**Saccharomyces cerevisiae YIR035C (Uncharacterized oxidoreductase YIR035C) [P40579]**

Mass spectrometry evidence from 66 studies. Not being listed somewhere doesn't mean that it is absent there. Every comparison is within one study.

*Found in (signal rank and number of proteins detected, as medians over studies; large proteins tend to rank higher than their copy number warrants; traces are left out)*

* cultured cells	no. 1400 of 3400 (61 studies, middle half 940 to 1800)

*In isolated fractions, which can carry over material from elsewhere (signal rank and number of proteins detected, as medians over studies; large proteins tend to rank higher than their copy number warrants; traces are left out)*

* cultured cells, soluble fraction	no. 590 of 2700 (1 study)
* cultured cells, nucleus	no. 730 of 3300 (1 study)

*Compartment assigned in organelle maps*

* cytosol	yeast cells

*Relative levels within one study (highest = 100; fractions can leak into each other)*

* fractions of cultured cells: cytosol 100, 6,000 g pellet 19, 3,000 g pellet 19, 12,000 g pellet 17, down to 78,000 g pellet 4

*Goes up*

* 37 °C for 60 min vs 25 °C, Hsf1-depleted Msn2/4-deleted cells — Saccharomyces cerevisiae cells — 1.5× (n=3)
* spe1 deletion vs wild type, both under 6 h nitrogen starvation — Saccharomyces cerevisiae BY4741 yeast cells — 2.9× (n=4)
* ubc4 deletion vs wild type — exponentially growing Saccharomyces cerevisiae W303 cells in YEPD medium at 25 °C — 1.4× (n=3)
* desiccated and rehydrated soluble fraction vs total lysate — clarified lysate of Saccharomyces cerevisiae BY4742 cells from log-phase culture — 1.8× (n=3)
* 37 °C vs 23 °C in wild type — mitochondria isolated from Saccharomyces cerevisiae YPH499 cells — quantified only in WT 37 °C (n=4)

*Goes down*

* two-compartment scale-down system with glucose gradients vs single well-mixed chemostat — glucose-limited chemostat cultures of Saccharomyces cerevisiae CEN.PK113-7D — 2.5× (n=18)
* ethanol vs glucose as carbon source, wild type — Saccharomyces cerevisiae cells — 1.6× (n=4)
* oleate vs glucose as carbon source — whole cells of Saccharomyces cerevisiae strain BY4741 — 2.4× (n=4)

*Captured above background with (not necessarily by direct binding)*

* HA-PUB1 mutant N pull-down vs background control pull-down — anti-HA pull-downs from Saccharomyces cerevisiae cell lysates — 3× (n=5)

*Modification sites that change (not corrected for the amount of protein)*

* S197 phosphorylation (P40579): rapamycin for 1 h vs untreated, in npr1 deletion cells — Saccharomyces cerevisiae cells grown in synthetic dextrose complete medium — 1.7× lower (n=3)